## Hapln4, Hyaluronan and proteoglycan link protein 4, Rattus norvegicus

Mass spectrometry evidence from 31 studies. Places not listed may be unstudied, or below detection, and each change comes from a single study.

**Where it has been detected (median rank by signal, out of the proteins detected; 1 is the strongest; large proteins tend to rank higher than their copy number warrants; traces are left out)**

spinal dorsal horn: rank 200 of 1700 (1 study)
RCS cells: rank 300 of 3400 (1 study)
frontal cortex: rank 1100 of 5800 (2 studies, 430 to 1700)
neocortex: rank 850 of 3300 (1 study)
hippocampus: rank 1000 of 4200 (10 studies, middle half 880 to 1200)
INS-1E cells: rank 1400 of 6300 (2 studies, 1100 to 1700)
INS-1 cells: rank 1400 of 5000 (1 study)
brain: rank 1400 of 3600 (4 studies, 1100 to 1500)
medial amygdala: rank 1900 of 4500 (1 study)
medial prefrontal cortex: rank 2100 of 4500 (1 study)
nucleus accumbens: rank 2400 of 5900 (2 studies)
spinal cord: rank 2600 of 6700 (2 studies, 1600 to 3600)
cultured neuronal cells: rank 2700 of 6300 (1 study)
trigeminal ganglion: rank 2700 of 4800 (1 study)
cerebellar white matter: rank 2800 of 4900 (1 study)

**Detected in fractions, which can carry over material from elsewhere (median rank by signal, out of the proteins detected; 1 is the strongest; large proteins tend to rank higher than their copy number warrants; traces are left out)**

INS-1E cells, nucleus: rank 220 of 9300 (1 study)
hippocampus, synaptosomes: rank 480 of 2100 (1 study)
INS-1E cells, membranes: rank 1100 of 9300 (1 study)
hippocampus, synaptoneurosomes: rank 910 of 3800 (1 study)
brain, synaptic vesicles: rank 870 of 3200 (1 study)
frontal cortex, synaptosomes: rank 1800 of 6700 (1 study)

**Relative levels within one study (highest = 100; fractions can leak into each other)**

fractions of INS-1E cells: nucleus 100, whole 9, membranes 9, cytoplasm 1

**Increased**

spinal cord of adult Sprague-Dawley rats; cryoapplication spinal cord injury site vs intact (15 h): 1.7x (n=2)

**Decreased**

hippocampus of 8.5-month-old male rats; NHE6 knockout vs wild type: 1.3x (n=7)
rat RCS chondrosarcoma cells; Torin1 vs untreated, Tex264 knockout: 1.5x (n=4)

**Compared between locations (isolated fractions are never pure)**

Rattus norvegicus; brain vs liver: quantified only in brain (n=3)
Rattus norvegicus INS-1E cells; cytoplasm vs total lysate: 22x lower (n=3)
Rattus norvegicus INS-1E cells; nucleus vs total lysate: 10x higher (n=3)